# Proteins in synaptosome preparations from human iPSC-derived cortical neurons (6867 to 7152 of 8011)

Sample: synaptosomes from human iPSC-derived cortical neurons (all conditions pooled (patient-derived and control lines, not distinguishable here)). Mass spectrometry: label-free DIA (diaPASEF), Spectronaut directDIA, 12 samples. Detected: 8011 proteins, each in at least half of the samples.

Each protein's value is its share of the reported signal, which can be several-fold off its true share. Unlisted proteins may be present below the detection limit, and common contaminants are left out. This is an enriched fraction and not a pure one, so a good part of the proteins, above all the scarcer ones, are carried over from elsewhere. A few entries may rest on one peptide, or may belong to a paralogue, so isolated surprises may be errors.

PPP1R35 (Protein phosphatase 1 regulatory subunit 35): 15 ppm; EYA3 (Protein phosphatase EYA3): 15 ppm; RIOK1 (Serine/threonine-protein kinase RIO1): 15 ppm; AKAP6 (A-kinase anchor protein 6): 15 ppm; RNF34 (E3 ubiquitin-protein ligase RNF34): 15 ppm; UXS1 (UDP-glucuronic acid decarboxylase 1): 15 ppm; FGF13 (Fibroblast growth factor 13): 15 ppm; STRADB (STE20-related kinase adapter protein beta): 15 ppm; DSCAML1 (Cell adhesion molecule DSCAML1): 15 ppm; NTAN1 (Protein N-terminal asparagine amidohydrolase): 15 ppm; LZTR1 (Leucine-zipper-like transcriptional regulator 1): 15 ppm; MANEA (Glycoprotein endo-alpha-1,2-mannosidase): 15 ppm; PIAS1 (E3 SUMO-protein ligase PIAS1): 15 ppm; NOL6 (Nucleolar protein 6): 15 ppm; NTHL1 (Endonuclease III-like protein 1): 15 ppm; ZNF143 (Zinc finger protein 143): 15 ppm; MTO1 (5-taurinomethyluridine-[tRNA] synthase subunit MTO1, mitochondrial): 15 ppm; C19orf47 (Uncharacterized protein C19orf47): 15 ppm; LRP6 (Low-density lipoprotein receptor-related protein 6): 15 ppm; MGME1 (Mitochondrial genome maintenance exonuclease 1): 15 ppm; TRAK1 (Trafficking kinesin-binding protein 1): 15 ppm; ZDHHC6 (Palmitoyltransferase ZDHHC6): 15 ppm; SNRK (SNF-related serine/threonine-protein kinase): 15 ppm; FAT1 (Protocadherin Fat 1): 15 ppm; INTS14 (Integrator complex subunit 14): 15 ppm; ABCD2 (ATP-binding cassette sub-family D member 2): 15 ppm; METTL17 (Ribosome assembly protein METTL17, mitochondrial): 15 ppm.
OTUD7A (OTU domain-containing protein 7A): 15 ppm; CPA4 (Carboxypeptidase A4): 15 ppm; MTMR12 (Myotubularin-related protein 12): 15 ppm; SMIM10L1 (Small integral membrane protein 10-like protein 1): 15 ppm; CNKSR2 (Connector enhancer of kinase suppressor of ras 2): 15 ppm; SKA1 (SKA complex subunit 1): 15 ppm; KANSL3 (KAT8 regulatory NSL complex subunit 3): 15 ppm; KIN (DNA/RNA-binding protein KIN17): 15 ppm; GAS2L1 (GAS2-like protein 1): 15 ppm; LRIG2 (Leucine-rich repeats and immunoglobulin-like domains protein 2): 15 ppm; HPS6 (BLOC-2 complex member HPS6): 15 ppm; RAI1 (Retinoic acid-induced protein 1): 15 ppm; CUTC (Copper homeostasis protein cutC homolog): 15 ppm; ATRNL1 (Attractin-like protein 1): 15 ppm; ZNF622 (Cytoplasmic 60S subunit biogenesis factor ZNF622): 15 ppm; SLC19A1 (Reduced folate transporter): 15 ppm; TMEM143 (Transmembrane protein 143): 15 ppm; GSTT2/GSTT2B (Glutathione S-transferase theta-2): 15 ppm; FASTKD1 (FAST kinase domain-containing protein 1, mitochondrial): 15 ppm; INSRR (Insulin receptor-related protein): 15 ppm; SQOR (Sulfide:quinone oxidoreductase, mitochondrial): 15 ppm; AREL1 (Apoptosis-resistant E3 ubiquitin protein ligase 1): 15 ppm; ERF (ETS domain-containing transcription factor ERF): 15 ppm; CRLS1 (Cardiolipin synthase (CMP-forming)): 15 ppm; PCDHA2 (Protocadherin alpha-2): 15 ppm; DGKK (Diacylglycerol kinase kappa): 15 ppm; RNF14 (E3 ubiquitin-protein ligase RNF14): 15 ppm.
TMEM59 (Transmembrane protein 59): 15 ppm; NLGN4Y (Neuroligin-4, Y-linked): 15 ppm; SYT13 (Synaptotagmin-13): 15 ppm; NTAQ1 (Protein N-terminal glutamine amidohydrolase): 15 ppm; MIGA2 (Mitoguardin 2): 15 ppm; PIAS2 (E3 SUMO-protein ligase PIAS2): 15 ppm; RAVER2 (Ribonucleoprotein PTB-binding 2): 15 ppm; PKD2 (Polycystin-2): 15 ppm; BMPR1A (Bone morphogenetic protein receptor type-1A): 15 ppm; TMEM175 (Endosomal/lysosomal proton channel TMEM175): 15 ppm; SPATA2 (Spermatogenesis-associated protein 2): 15 ppm; SGTB (Small glutamine-rich tetratricopeptide repeat-containing protein beta): 15 ppm; GPAM (Glycerol-3-phosphate acyltransferase 1, mitochondrial): 15 ppm; HOOK1 (Protein Hook homolog 1): 15 ppm; INSM1 (Insulinoma-associated protein 1): 15 ppm; PLCH1 (1-phosphatidylinositol 4,5-bisphosphate phosphodiesterase eta-1): 15 ppm; OXR1 (Oxidation resistance protein 1): 15 ppm; ZNF512B (Zinc finger protein 512B): 15 ppm; NAA40 (N-alpha-acetyltransferase 40): 15 ppm; ERAP2 (Endoplasmic reticulum aminopeptidase 2): 15 ppm; ZMYM4 (Zinc finger MYM-type protein 4): 15 ppm; STAMBPL1 (AMSH-like protease): 15 ppm; ZDHHC21 (Palmitoyltransferase ZDHHC21): 15 ppm; ATG101 (Autophagy-related protein 101): 15 ppm; UBE2B (Ubiquitin-conjugating enzyme E2 B): 15 ppm; SULF2 (Extracellular sulfatase Sulf-2): 15 ppm; GTF2A2 (Transcription initiation factor IIA subunit 2): 15 ppm.
MYOF (Myoferlin): 15 ppm; MAP4K2 (Mitogen-activated protein kinase kinase kinase kinase 2): 15 ppm; PDRG1 (p53 and DNA damage-regulated protein 1): 15 ppm; RGPD1/RGPD2 (RANBP2-like and GRIP domain-containing protein 1): 14 ppm; FAM114A1 (Protein NOXP20): 14 ppm; SPICE1 (Spindle and centriole-associated protein 1): 14 ppm; SLC48A1 (Heme transporter HRG1): 14 ppm; SPRYD3 (SPRY domain-containing protein 3): 14 ppm; SMPD4 (Sphingomyelin phosphodiesterase 4): 14 ppm; FXN (Frataxin, mitochondrial): 14 ppm; RIOX1 (Ribosomal oxygenase 1): 14 ppm; ZBTB14 (Zinc finger and BTB domain-containing protein 14): 14 ppm; PAXBP1 (PAX3- and PAX7-binding protein 1): 14 ppm; NCOA3 (Nuclear receptor coactivator 3): 14 ppm; PIK3CB (Phosphatidylinositol 4,5-bisphosphate 3-kinase catalytic subunit beta isoform): 14 ppm; ABHD17C (Alpha/beta hydrolase domain-containing protein 17C): 14 ppm; SDCBP2 (Syntenin-2): 14 ppm; LRRC17 (Leucine-rich repeat-containing protein 17): 14 ppm; KCNIP1 (A-type potassium channel modulatory protein KCNIP1): 14 ppm; ANKS1B (Ankyrin repeat and sterile alpha motif domain-containing protein 1B): 14 ppm; CDKL5 (Cyclin-dependent kinase-like 5): 14 ppm; DPP8 (Dipeptidyl peptidase 8): 14 ppm; PIK3R3 (Phosphatidylinositol 3-kinase regulatory subunit gamma): 14 ppm; SNCG (Gamma-synuclein): 14 ppm; MTUS2 (Microtubule-associated tumor suppressor candidate 2): 14 ppm; SLC17A5 (Sialin): 14 ppm; HPCA (Neuron-specific calcium-binding protein hippocalcin): 14 ppm.
ASPHD2 (Aspartate beta-hydroxylase domain-containing protein 2): 14 ppm; ISG20L2 (Interferon-stimulated 20 kDa exonuclease-like 2): 14 ppm; LOX (Protein-lysine 6-oxidase): 14 ppm; CHD8 (Chromodomain-helicase-DNA-binding protein 8): 14 ppm; DNTTIP2 (Deoxynucleotidyltransferase terminal-interacting protein 2): 14 ppm; EP400 (E1A-binding protein p400): 14 ppm; MED18 (Mediator of RNA polymerase II transcription subunit 18): 14 ppm; LRRC3 (Leucine-rich repeat-containing protein 3): 14 ppm; ARRDC1 (Arrestin domain-containing protein 1): 14 ppm; NUP210 (Nuclear pore membrane glycoprotein 210): 14 ppm; KCTD10 (BTB/POZ domain-containing adapter for CUL3-mediated RhoA degradation protein 3): 14 ppm; TM9SF1 (Transmembrane 9 superfamily member 1): 14 ppm; TUT7 (Terminal uridylyltransferase 7): 14 ppm; NCOA6 (Nuclear receptor coactivator 6): 14 ppm; JUND (Transcription factor JunD): 14 ppm; TMEM127 (Transmembrane protein 127): 14 ppm; SFXN2 (Sideroflexin-2): 14 ppm; TTC13 (Tetratricopeptide repeat protein 13): 14 ppm; SOS2 (Son of sevenless homolog 2): 14 ppm; USP34 (Ubiquitin carboxyl-terminal hydrolase 34): 14 ppm; PPIE (Peptidyl-prolyl cis-trans isomerase E): 14 ppm; HMG20B (SWI/SNF-related matrix-associated actin-dependent regulator of chromatin subfamily E member 1-related): 14 ppm; KLHL9 (Kelch-like protein 9): 14 ppm; FAS (Tumor necrosis factor receptor superfamily member 6): 14 ppm; S1PR3 (Sphingosine 1-phosphate receptor 3): 14 ppm; RALGPS2 (Ras-specific guanine nucleotide-releasing factor RalGPS2): 14 ppm; FBXO17 (F-box only protein 17): 14 ppm.
LEPROT (Leptin receptor gene-related protein): 14 ppm; CYP7B1 (Cytochrome P450 7B1): 14 ppm; ACTMAP (Actin maturation protease): 14 ppm; DYNC2LI1 (Cytoplasmic dynein 2 light intermediate chain 1): 14 ppm; HAUS2 (HAUS augmin-like complex subunit 2): 14 ppm; KBTBD4 (Kelch repeat and BTB domain-containing protein 4): 14 ppm; CSMD2 (CUB and sushi domain-containing protein 2): 14 ppm; PAQR3 (Progestin and adipoQ receptor family member 3): 14 ppm; MAK16 (Protein MAK16 homolog): 14 ppm; KIF13A (Kinesin-like protein KIF13A): 14 ppm; SFSWAP (Splicing factor, suppressor of white-apricot homolog): 14 ppm; IGSF9B (Protein turtle homolog B): 14 ppm; SERGEF (Secretion-regulating guanine nucleotide exchange factor): 14 ppm; CUL9 (Cullin-9): 14 ppm; NT5DC1 (5'-nucleotidase domain-containing protein 1): 14 ppm; EEF1AKMT2 (EEF1A lysine methyltransferase 2): 14 ppm; POLR3K (DNA-directed RNA polymerase III subunit RPC10): 14 ppm; THADA (tRNA (32-2'-O)-methyltransferase regulator THADA): 14 ppm; PATZ1 (POZ-, AT hook-, and zinc finger-containing protein 1): 14 ppm; MAPKAPK5 (MAP kinase-activated protein kinase 5): 14 ppm; TRABD (TraB domain-containing protein): 14 ppm; NIBAN1 (Protein Niban 1): 14 ppm; CCNH (Cyclin-H): 14 ppm; DOC2B (Double C2-like domain-containing protein beta): 14 ppm; AP4B1 (AP-4 complex subunit beta-1): 14 ppm; TANK (TRAF family member-associated NF-kappa-B activator): 14 ppm; NDC1 (Nucleoporin NDC1): 14 ppm.
MAF1 (Repressor of RNA polymerase III transcription MAF1 homolog): 14 ppm; USP35 (Ubiquitin carboxyl-terminal hydrolase 35): 14 ppm; SIN3B (Paired amphipathic helix protein Sin3b): 14 ppm; ZNF318 (Zinc finger protein 318): 14 ppm; IGSF1 (Immunoglobulin superfamily member 1): 14 ppm; PAK6 (Serine/threonine-protein kinase PAK 6): 14 ppm; MPHOSPH10 (U3 small nucleolar ribonucleoprotein protein MPP10): 14 ppm; TTC21B (Tetratricopeptide repeat protein 21B): 14 ppm; AKAP13 (A-kinase anchor protein 13): 14 ppm; MAOB (Amine oxidase [flavin-containing] B): 14 ppm; EMSY (BRCA2-interacting transcriptional repressor EMSY): 14 ppm; DEGS1 (Sphingolipid delta(4)-desaturase DES1): 14 ppm; KRIT1 (Krev interaction trapped protein 1): 14 ppm; TBL3 (Transducin beta-like protein 3): 14 ppm; AKAP11 (A-kinase anchor protein 11): 14 ppm; MSH3 (DNA mismatch repair protein Msh3): 14 ppm; LARP1B (La-related protein 1B): 14 ppm; RNF130 (E3 ubiquitin-protein ligase RNF130): 14 ppm; PTCD1 (Pentatricopeptide repeat-containing protein 1, mitochondrial): 14 ppm; TAF5 (Transcription initiation factor TFIID subunit 5): 14 ppm; ZMIZ2 (Zinc finger MIZ domain-containing protein 2): 14 ppm; FAM221A (Protein FAM221A): 14 ppm; GOLT1B (Vesicle transport protein GOT1B): 14 ppm; CIAO2A (Cytosolic iron-sulfur assembly component 2A): 14 ppm; PELI1 (E3 ubiquitin-protein ligase pellino homolog 1): 14 ppm; DDX47 (Probable ATP-dependent RNA helicase DDX47): 14 ppm; KLHL26 (Kelch-like protein 26): 14 ppm.
NPR3 (Atrial natriuretic peptide receptor 3): 14 ppm; TAF6 (Transcription initiation factor TFIID subunit 6): 14 ppm; RXRB (Retinoic acid receptor RXR-beta): 14 ppm; PIGBOS1 (Protein PIGBOS1): 14 ppm; ITGB1BP1 (Integrin beta-1-binding protein 1): 14 ppm; RNF150 (RING finger protein 150): 14 ppm; DHRS13 (Dehydrogenase/reductase SDR family member 13): 14 ppm; SCAPER (S phase cyclin A-associated protein in the endoplasmic reticulum): 14 ppm; TMEM101 (Transmembrane protein 101): 14 ppm; AMER1 (APC membrane recruitment protein 1): 14 ppm; SLC25A32 (Solute carrier family 25 member 32): 14 ppm; SLC29A2 (Equilibrative nucleoside transporter 2): 14 ppm; TXNL4B (Thioredoxin-like protein 4B): 14 ppm; MED13L (Mediator of RNA polymerase II transcription subunit 13-like): 14 ppm; ARL13B (ADP-ribosylation factor-like protein 13B): 14 ppm; RPE65 (Retinoid isomerohydrolase): 14 ppm; VAMP3 (Vesicle-associated membrane protein 3): 14 ppm; DLX5 (Homeobox protein DLX-5): 14 ppm; LIN9 (Protein lin-9 homolog): 14 ppm; DNAJB9 (DnaJ homolog subfamily B member 9): 14 ppm; ITPR2 (Inositol 1,4,5-trisphosphate-gated calcium channel ITPR2): 14 ppm; EMILIN3 (EMILIN-3): 13 ppm; PTPDC1 (Protein tyrosine phosphatase domain-containing protein 1): 13 ppm; RASSF8 (Ras association domain-containing protein 8): 13 ppm; FHIP1B (FHF complex subunit HOOK-interacting protein 1B): 13 ppm; ZFYVE26 (Zinc finger FYVE domain-containing protein 26): 13 ppm; RBFOX3 (RNA binding protein fox-1 homolog 3): 13 ppm.
ASF1A (Histone chaperone ASF1A): 13 ppm; FARP2 (FERM, ARHGEF and pleckstrin domain-containing protein 2): 13 ppm; HEATR1 (HEAT repeat-containing protein 1): 13 ppm; FEM1B (Protein fem-1 homolog B): 13 ppm; TNS3 (Tensin-3): 13 ppm; CDK5R1 (Cyclin-dependent kinase 5 activator 1): 13 ppm; KCTD1 (BTB/POZ domain-containing protein KCTD1): 13 ppm; UBE2J2 (Ubiquitin-conjugating enzyme E2 J2): 13 ppm; ANAPC10 (Anaphase-promoting complex subunit 10): 13 ppm; UGCG (Ceramide glucosyltransferase): 13 ppm; NOMO1 (BOS complex subunit NOMO1): 13 ppm; ITM2B (Integral membrane protein 2B): 13 ppm; SLC25A21 (Mitochondrial 2-oxodicarboxylate carrier): 13 ppm; SEMA4A (Semaphorin-4A): 13 ppm; FOLH1 (Glutamate carboxypeptidase 2): 13 ppm; TBC1D14 (TBC1 domain family member 14): 13 ppm; GPSM2 (G-protein-signaling modulator 2): 13 ppm; TOE1 (Target of EGR1 protein 1): 13 ppm; RPL3L (Ribosomal protein uL3-like): 13 ppm; GPR155 (Lysosomal cholesterol signaling protein): 13 ppm; RUBCN (Run domain Beclin-1-interacting and cysteine-rich domain-containing protein): 13 ppm; CNTNAP3 (Contactin-associated protein-like 3): 13 ppm; NUB1 (NEDD8 ultimate buster 1): 13 ppm; FCHSD1 (F-BAR and double SH3 domains protein 1): 13 ppm; CDK13 (Cyclin-dependent kinase 13): 13 ppm; BBS4 (BBSome complex member BBS4): 13 ppm; MDC1 (Mediator of DNA damage checkpoint protein 1): 13 ppm.
GORAB (RAB6-interacting golgin): 13 ppm; FRS2 (Fibroblast growth factor receptor substrate 2): 13 ppm; DHX8 (ATP-dependent RNA helicase DHX8): 13 ppm; CEP43 (Centrosomal protein 43): 13 ppm; PIGL (N-acetylglucosaminyl-phosphatidylinositol de-N-acetylase): 13 ppm; REXO4 (RNA exonuclease 4): 13 ppm; MAP3K20 (Mitogen-activated protein kinase kinase kinase 20): 13 ppm; GRAMD1B (Protein Aster-B): 13 ppm; TRAF3IP1 (TRAF3-interacting protein 1): 13 ppm; SECISBP2 (Selenocysteine insertion sequence-binding protein 2): 13 ppm; INTS5 (Integrator complex subunit 5): 13 ppm; OTUD7B (OTU domain-containing protein 7B): 13 ppm; REPIN1 (DNA-binding protein REPIN1): 13 ppm; GAS6 (Growth arrest-specific protein 6): 13 ppm; ZC3H10 (Zinc finger CCCH domain-containing protein 10): 13 ppm; CACNA2D3 (Voltage-dependent calcium channel subunit alpha-2/delta-3): 13 ppm; PHC1 (Polyhomeotic-like protein 1): 13 ppm; TYSND1 (Peroxisomal leader peptide-processing protease): 13 ppm; NSUN5P2/NSUN5 (Putative methyltransferase NSUN5C): 13 ppm; MRM2 (rRNA methyltransferase 2, mitochondrial): 13 ppm; TMEM237 (Transmembrane protein 237): 13 ppm; SAV1 (Protein salvador homolog 1): 13 ppm; TBC1D9 (TBC1 domain family member 9): 13 ppm; SEMA3C (Semaphorin-3C): 13 ppm; CYB5R4 (Cytochrome b5 reductase 4): 13 ppm; RGS8 (Regulator of G-protein signaling 8): 13 ppm; PHF20L1 (PHD finger protein 20-like protein 1): 13 ppm.
MED14 (Mediator of RNA polymerase II transcription subunit 14): 13 ppm; CDH1 (Cadherin-1): 13 ppm; ULK2 (Serine/threonine-protein kinase ULK2): 13 ppm; PHF21A (PHD finger protein 21A): 13 ppm; ME1 (NADP-dependent malic enzyme): 13 ppm; KCNA4 (Potassium voltage-gated channel subfamily A member 4): 13 ppm; SLC8A3 (Sodium/calcium exchanger 3): 13 ppm; RNF24 (RING finger protein 24): 13 ppm; LRFN5 (Leucine-rich repeat and fibronectin type-III domain-containing protein 5): 13 ppm; NSA2 (Ribosome biogenesis protein NSA2 homolog): 13 ppm; CENATAC (Centrosomal AT-AC splicing factor): 13 ppm; MTHFD2L (Bifunctional methylenetetrahydrofolate dehydrogenase/cyclohydrolase 2, mitochondrial): 13 ppm; ZC3H8 (Zinc finger CCCH domain-containing protein 8): 13 ppm; ARMCX4 (Armadillo repeat-containing X-linked protein 4): 13 ppm; CHAF1B (Chromatin assembly factor 1 subunit B): 13 ppm; EIF2D (Eukaryotic translation initiation factor 2D): 13 ppm.